**Fhad1 Forkhead-associated domain-containing protein 1 in Mus musculus**

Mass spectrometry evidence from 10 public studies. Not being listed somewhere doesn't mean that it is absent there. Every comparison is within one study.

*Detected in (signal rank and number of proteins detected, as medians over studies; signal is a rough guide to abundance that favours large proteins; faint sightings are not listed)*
* cortical GFP-negative cells [#1400 of 3900 (2 studies, 830 to 1900)]
* pre-B cells [#1600 of 3100 (1 study)]
* Purkinje cells [#1800 of 2600 (1 study)]
* ventral tegmental area [#2100 of 3200 (1 study)]
* lung [#2900 of 5000 (3 studies, 2200 to 3900)]

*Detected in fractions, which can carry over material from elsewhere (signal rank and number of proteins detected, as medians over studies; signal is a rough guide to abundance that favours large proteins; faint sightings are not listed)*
* striatum, synaptic membranes [#350 of 3000 (1 study)]

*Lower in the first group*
* Pkp2 conditional knockout vs control — right ventricle of mice — 2.5× (n=5)